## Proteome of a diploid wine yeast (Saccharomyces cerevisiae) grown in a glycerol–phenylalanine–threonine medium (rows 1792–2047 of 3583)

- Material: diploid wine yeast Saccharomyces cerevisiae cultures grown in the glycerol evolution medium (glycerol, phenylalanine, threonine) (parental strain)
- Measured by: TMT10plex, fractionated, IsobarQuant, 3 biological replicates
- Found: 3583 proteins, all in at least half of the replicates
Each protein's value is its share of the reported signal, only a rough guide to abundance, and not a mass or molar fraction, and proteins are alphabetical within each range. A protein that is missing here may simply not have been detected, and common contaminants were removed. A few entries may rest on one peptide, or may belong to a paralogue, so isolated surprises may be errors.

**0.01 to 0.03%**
- Proteasome assembly chaperone 2 (ADD66)
- Probable proline--tRNA ligase, mitochondrial (AIM10)
- Actin-related protein 2/3 complex subunit 4 (ARC19)
- Autophagy-related protein 8 (ATG8)
- Autophagy-related protein 9 (ATG9)
- Pre-mRNA-splicing factor CWC26 (BUD13)
- U3 small nucleolar RNA-associated protein 16 (BUD21)
- Cell division control protein 31 (CDC31)
- Cytoplasmic export protein 1 (CEX1)
- Protein CFT1 (CFT1)
- DNA damage-binding protein CMR1 (CMR1)
- Conserved oligomeric Golgi complex subunit 3 (COG3)
- Atypical kinase COQ8, mitochondrial (COQ8)
- Cytochrome c oxidase subunit 13, mitochondrial (COX13)
- Cytochrome c oxidase subunit 9, mitochondrial (COX9)
- Mediator of RNA polymerase II transcription subunit 9 (CSE2)
- Protein CWH43 (CWH43)
- ATP-dependent RNA helicase DBP7 (DBP7)
- Mannan endo-1,6-alpha-mannosidase DFG5 (DFG5)
- Ribosome biogenesis protein ENP2 (ENP2)
- Epsin-5 (ENT5)
- Ribosome biogenesis protein ERB1 (ERB1)
- Delta(7)-sterol 5(6)-desaturase ERG3 (ERG3)
- Factor arrest protein 8 (FAR8)
- Hsp70 nucleotide exchange factor FES1 (FES1)
- 1,3-beta-glucan synthase component FKS1 (FKS1)
- Flippase kinase 1 (FPK1)
- Sideroflexin FSF1 (FSF1)
- Probable 1,3-beta-glucanosyltransferase GAS3 (GAS3)
- 1,3-beta-glucan synthase component GSC2 (GSC2)
- GTP-binding nuclear protein GSP2/CNR2 (GSP2)
- Putative nitroreductase HBN1 (HBN1)
- Hsp90 co-chaperone HCH1 (HCH1)
- Protein HOS4 (HOS4)
- Histone promoter control protein 2 (HPC2)
- Intermediate cleaving peptidase 55 (ICP55)
- Large ribosomal subunit protein mL49 (IMG2)
- Inositol monophosphatase 2 (INM2)
- ISWI one complex protein 4 (IOC4)
- RNA polymerase II nuclear localization protein IWR1 (IWR1)
- J-type co-chaperone JAC1, mitochondrial (JAC1)
- Importin beta-like protein KAP120 (KAP120)
- Glycolipid 2-alpha-mannosyltransferase (KRE2)
- Killer toxin-resistance protein 5 (KRE5)
- Mannosyltransferase KTR6 (KTR6)
- Ceramide synthase LAC1 (LAC1)
- Ceramide synthase LAG1 (LAG1)
- Lipid droplet hydrolase 1 (LDH1)
- Mitochondrial carrier protein LEU5 (LEU5)
- 2-isopropylmalate synthase 2, mitochondrial (LEU9)
- Peroxisomal membrane protein LPX1 (LPX1)
- Protein LSM12 (LSM12)
- LSM complex subunit LSM7 (LSM7)
- Lysine-specific permease (LYP1)
- Saccharopine dehydrogenase [NAD(+), L-lysine-forming] (LYS1)
- ATP-dependent permease MDL1, mitochondrial (MDL1)
- Folylpolyglutamate synthase (MET7)
- Mitochondrial inner membrane i-AAA protease supercomplex subunit MGR3 (MGR3)
- MICOS subunit MIC26 (MIC26)
- Transcriptional regulator MIT1 (MIT1)
- Ubiquitin-conjugating enzyme variant MMS2 (MMS2)
- Protein yippee-like MOH1 (MOH1)
- 2-hydroxy-palmitic acid dioxygenase MPO1 (MPO1)
- Large ribosomal subunit protein uL1m (MRPL1)
- Large ribosomal subunit protein uL13m (MRPL23)
- Large ribosomal subunit protein uL5m (MRPL7)
- Lysine--tRNA ligase, mitochondrial (MSK1)
- mRNA transport regulator MTR10 (MTR10)
- Nuclear polyadenylated RNA-binding protein NAB2 (NAB2)
- Putative N-terminal acetyltransferase 2 (NAT2)
- SAGA complex subunit NGG1 (NGG1)
- 60S ribosome subunit biogenesis protein NIP7 (NIP7)
- 60S ribosomal export protein NMD3 (NMD3)
- Nonsense-mediated mRNA decay protein 5 (NMD5)
- Nitrogen permease reactivator protein (NPR1)
- Ribosome biogenesis protein NSA1 (NSA1)
- Ribosome biogenesis protein NSA2 (NSA2)
- Protein ORM1 (ORM1)
- Ubiquitin thioesterase OTU1 (OTU1)
- Pantoate--beta-alanine ligase (PAN6)
- ATP-dependent permease PDR10 (PDR10)
- Protein PET100, mitochondrial (PET100)
- Lysophospholipase 2 (PLB2)
- Carboxypeptidase Y (PRC1)
- Pre-mRNA-processing factor 19 (PRP19)
- Pre-mRNA-splicing ATP-dependent RNA helicase PRP28 (PRP28)
- Serine/threonine-protein kinase PSK1 (PSK1)
- Protein PSP1 (PSP1)
- Glutamine-dependent NAD(+) synthetase (QNS1)
- DNA repair protein RAD1 (RAD1)
- DNA repair protein RAD50 (RAD50)
- Transcriptional regulatory protein RCO1 (RCO1)
- Thiosulfate sulfurtransferase RDL2, mitochondrial (RDL2)
- Rho-type GTPase-activating protein 2 (RGA2)
- Serine/threonine-protein kinase RIO2 (RIO2)
- DNA-directed RNA polymerase II subunit RPB4 (RPB4)
- DNA-directed RNA polymerases I, II, and III subunit RPABC3 (RPB8)
- DNA-directed RNA polymerase III subunit RPC3 (RPC82)
- Ribonuclease P/MRP protein subunit RPP1 (RPP1)
- Ras-related protein RSR1 (RSR1)
- Probable serine/threonine-protein kinase RTK1 (RTK1)
- NEDD8-like protein RUB1 (RUB1)
- S-adenosylmethionine permease SAM3 (SAM3)
- Something about silencing protein 10 (SAS10)
- Protein SCM4 (SCM4)
- Protein SCO1, mitochondrial (SCO1)
- Exocyst complex component SEC10 (SEC10)
- Coatomer subunit epsilon (SEC28)
- SED5-binding protein 2 (SFB2)
- Glucoamylase, intracellular sporulation-specific (SGA1)
- Protein SGM1 (SGM1)
- Sensitive to high expression protein 9, mitochondrial (SHE9)
- SIR4-interacting protein SIF2 (SIF2)
- Protein SLF1 (SLF1)
- Small nuclear ribonucleoprotein G (SMX2)
- Protein SOP4 (SOP4)
- Signal recognition particle receptor subunit alpha homolog (SRP101)
- Dolichyl-diphosphooligosaccharide--protein glycosyltransferase subunit SWP1 (SWP1)
- Transcription initiation factor TFIID subunit 13 (TAF13)
- SAGA complex/transcription factor TFIID complex subunit TAF6 (TAF6)
- Transcription initiation factor IIE subunit beta (TFA2)
- t-SNARE affecting a late Golgi compartment protein 1 (TLG1)
- tRNA (guanine-N(7)-)-methyltransferase non-catalytic subunit TRM82 (TRM82)
- N-(5'-phosphoribosyl)anthranilate isomerase (TRP1)
- 3-ketodihydrosphingosine reductase TSC10 (TSC10)
- Tubulin alpha-1 chain (TUB1)
- Golgi apparatus membrane protein TVP23 (TVP23)
- SUMO-conjugating enzyme UBC9 (UBC9)
- U3 small nucleolar RNA-associated protein 15 (UTP15)
- GID complex subunit 5 (VID28)
- Vacuolar protein sorting-associated protein 54 (VPS54)
- Xanthine phosphoribosyltransferase 1 (XPT1)
- Casein kinase I homolog 2 (YCK2)
- Uncharacterized mitochondrial carrier YFR045W (YFR045W)
- Mitochondrial hydrolase YKR070W (YKR070W)
- Uncharacterized protein YLR177W (YLR177W)
- Putative methyltransferase YMR310C (YMR310C)
- Type 1 phosphatases regulator YPI1 (YPI1)

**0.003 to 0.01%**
- Aminodeoxychorismate synthase (ABZ1)
- Acireductone dioxygenase (ADI1)
- ADP-ribosylation factor GTPase-activating protein effector protein 2 (AGE2)
- Arrestin-related trafficking adapter 3 (ALY2)
- AP-3 complex subunit mu (APM3)
- ATP synthase subunit J, mitochondrial (ATP18)
- Protein BIG1 (BIG1)
- Probable kynurenine--oxoglutarate transaminase BNA3 (BNA3)
- Protein BNI1 (BNI1)
- Protein BUR2 (BUR2)
- Cap-associated protein CAF20 (CAF20)
- Protein CCC1 (CCC1)
- mRNA cleavage and polyadenylation factor CLP1 (CLP1)
- Ubiquinone biosynthesis protein COQ9, mitochondrial (COQ9)
- Cytochrome c oxidase assembly protein COX11, mitochondrial (COX11)
- Protein CSF1 (CSF1)
- Cytochrome b5 (CYB5)
- Holocytochrome-c synthase (CYC3)
- Allantoicase (DAL2)
- ATP-dependent RNA helicase DBP9 (DBP9)
- Vacuolar protein-sorting-associated protein 46 (DID2)
- CWF19-like protein DRN1 (DRN1)
- D-serine dehydratase (DSD1)
- Ergosteryl-beta-glucosidase (EGH1)
- Endosomal protein P24B (EMP24)
- Ergosterol biosynthetic protein 28 (ERG28)
- RNA polymerase II subunit A C-terminal domain phosphatase (FCP1)
- GID complex subunit 7 (GID7)
- GLC7-interacting protein 4 (GIP4)
- Nuclear polyadenylated RNA-binding protein 4 (HRP1)
- Cell wall mannoprotein HSP150 (HSP150)
- Ino eighty subunit 1 (IES1)
- Inclusion body clearance protein IML2 (IML2)
- KRR1 small subunit processome component (KRR1)
- Phospholipid-transporting ATPase accessory subunit LEM3 (LEM3)
- Lipoyl synthase, mitochondrial (LIP5)
- DNA replication licensing factor MCM3 (MCM3)
- Putative mitochondrial cysteine synthase (MCY1)
- THO complex subunit MFT1 (MFT1)
- Mitochondrial metal transporter 2 (MMT2)
- Endoplasmic reticulum mannosyl-oligosaccharide 1,2-alpha-mannosidase (MNS1)
- Mitochondrial pyruvate carrier 1 (MPC1)
- Small ribosomal subunit protein bS6m (MRP17)
- Large ribosomal subunit protein mL38 (MRPL35)
- Glutamate--tRNA ligase, mitochondrial (MSE1)
- Tryptophan--tRNA ligase, mitochondrial (MSW1)
- Tyrosine--tRNA ligase, mitochondrial (MSY1)
- Cytosolic Fe-S cluster assembly factor NAR1 (NAR1)
- Negative cofactor 2 complex subunit beta (NCB2)
- Probable RNA exonuclease NGL3 (NGL3)
- Nucleoporin NUP53 (NUP53)
- Oxysterol-binding protein homolog 3 (OSH3)
- Dolichyl-diphosphooligosaccharide--protein glycosyltransferase subunit OST2 (OST2)
- Protein PAL1 (PAL1)
- 2-dehydropantoate 2-reductase (PAN5)
- Protein PAR32 (PAR32)
- Rhomboid protein 1, mitochondrial (PCP1)
- Protein PEA2 (PEA2)
- Putative mitochondrial translation system component PET127 (PET127)
- Peroxisomal membrane protein PEX25 (PEX25)
- U4/U6 small nuclear ribonucleoprotein PRP4 (PRP4)
- Pre-mRNA-splicing factor 8 (PRP8)
- RING finger protein PSH1 (PSH1)
- [Pyruvate dehydrogenase [acetyl-transferring]]-phosphatase 1, mitochondrial (PTC5)
- Tyrosine-protein phosphatase 1 (PTP1)
- Proteasome subunit beta type-3 (PUP3)
- Cytochrome b-c1 complex subunit 9, mitochondrial (QCR9)
- Regulator of calcineurin 2 (RCN2)
- Thiosulfate:glutathione sulfurtransferase (RDL1)
- Ribosome assembly protein 1 (RIA1)
- Bifunctional protein RIB2 (RIB2)
- [PIN+] prion protein RNQ1 (RNQ1)
- Repressor ROX1 (ROX1)
- Histone deacetylase RPD3 (RPD3)
- Large ribosomal subunit protein eL15B (RPL15B)
- Large ribosomal subunit protein eL36B (RPL36B)
- Large ribosomal subunit protein eL37B (RPL37B)
- Ubiquitin-ribosomal protein eL40A fusion protein (RPL40A)
- Large ribosomal subunit protein P2A (RPP2A)
- Small ribosomal subunit protein eS30A (RPS30A)
- rRNA biogenesis protein RRP36 (RRP36)
- Outer spore wall protein RRT8 (RRT8)
- Chromatin structure-remodeling complex protein RSC3 (RSC3)
- Integral membrane protein SED5 (SED5)
- Protein SGT1 (SGT1)
- Cytochrome oxidase assembly protein SHY1 (SHY1)
- Suppressor of lethality of KEX2 GAS1 double null mutant protein 1 (SKG1)
- Serine/threonine-protein kinase SKY1 (SKY1)
- Mitogen-activated protein kinase SLT2/MPK1 (SLT2)
- Pre-mRNA-splicing factor SNU114 (SNU114)
- Sorbitol dehydrogenase 1 (SOR1)
- ATP-dependent rRNA helicase SPB4 (SPB4)
- Inner nuclear membrane protein SRC1 (SRC1)
- Phosphatidylinositol 4-kinase STT4 (STT4)
- Protein SYM1 (SYM1)
- Cell morphogenesis protein PAG1 (TAO3)
- Serine/threonine-protein kinase TDA1 (TDA1)
- Type 2A phosphatase activator TIP41 (TIP41)
- Polyamine transporter 3 (TPO3)
- tRNA ligase (TRL1)
- tRNA (uracil(54)-C(5))-methyltransferase (TRM2)
- Anthranilate phosphoribosyltransferase (TRP4)
- Mitochondrial fusion and transport protein UGO1 (UGO1)
- Vacuolar protein sorting-associated protein 45 (VPS45)
- YAP1-binding protein 2 (YBP2)
- Probable metabolite transport protein YBR241C (YBR241C)
- CDC25-like phosphatase YCH1 (YCH1)
- Uncharacterized protein YDL183C (YDL183C)
- Uncharacterized protein YGR117C (YGR117C)
- Uncharacterized protein YGR127W (YGR127W)
- Uncharacterized protein YHR033W (YHR033W)
- S-formylglutathione hydrolase (YJL068C)
- Cargo-transport protein YPP1 (YPP1)
- UPF0495 protein YPR010C-A (YPR010C-A)
- Uncharacterized mitochondrial carrier YPR011C (YPR011C)
- GTP-binding protein YPT6 (YPT6)
- Ran-specific GTPase-activating protein 30 (YRB30)
- Calcium channel YVC1 (YVC1)